# RSM27 Small ribosomal subunit protein mS33 in Saccharomyces cerevisiae

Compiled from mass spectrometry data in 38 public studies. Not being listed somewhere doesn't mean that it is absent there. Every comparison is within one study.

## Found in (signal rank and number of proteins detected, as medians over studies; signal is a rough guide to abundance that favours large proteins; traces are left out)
• cultured cells; #1800 of 3900 (30 studies, middle half 1300 to 2200)

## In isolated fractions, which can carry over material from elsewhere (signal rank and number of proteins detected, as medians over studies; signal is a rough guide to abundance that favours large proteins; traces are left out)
• cultured cells, mitochondria; #240 of 2800 (3 studies, 200 to 420)
• cultured cells, 3,000 g pellet; #990 of 3900 (1 study)
• cultured cells, nucleus; #940 of 3300 (1 study)

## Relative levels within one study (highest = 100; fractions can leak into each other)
• fractions of cultured cells: 3,000 g pellet 100, 1,000 g pellet 70, 6,000 g pellet 24

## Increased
• Saccharomyces cerevisiae BY4741 rrp6 deletion cells vs Saccharomyces cerevisiae BY4741 wild-type cells | rrp6 deletion vs wild type, both naive | 1.6× (n=4)

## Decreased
• Saccharomyces cerevisiae chemostat cultures at dilution rate 0.2 per hour | nitrogen limitation (C/N 30) vs carbon limitation | 1.5× (n=2)
• Saccharomyces cerevisiae chemostat cultures at dilution rate 0.2 per hour | nitrogen limitation (C/N 50) vs carbon limitation | 1.8× (n=2)
• diploid SK1 budding yeast cells | 10 h vs 0 h in sporulation medium | 1.6× (n=3)
• mitochondria isolated from Saccharomyces cerevisiae YPH499 cells | 37 °C vs 23 °C in wild type | 1.9× (n=4)

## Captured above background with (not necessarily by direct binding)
• anti-HA pull-downs from Saccharomyces cerevisiae cell lysates | HA-PUB1 WT pull-down vs background control pull-down | 7.2× (n=5)
• anti-HA pull-downs from Saccharomyces cerevisiae cell lysates | HA-PUB1 mutant N pull-down vs background control pull-down | 2.9× (n=5)
• anti-GFP pull-downs from Saccharomyces cerevisiae cells grown in galactose medium | Hsp78-GFP pull-down vs control pull-down | quantified only in WT Hsp78-GFP (n=4)
• anti-FLAG pull-downs from Saccharomyces cerevisiae cells | FLAG-tagged Jlp2 pull-down vs HA-tagged Jlp2 control | 11× (n=4)
• streptavidin pull-downs of desthiobiotin-labeled proteins from Saccharomyces cerevisiae cells | DestniID-Odc1 proximity labeling vs empty-vector control | quantified only in DestniID-Odc1 (n=3)
• anti-FLAG pull-downs from lysed mitochondria of Saccharomyces cerevisiae | Phb2-FLAG pull-down vs untagged wild-type control, LDS elution | 12× (n=3)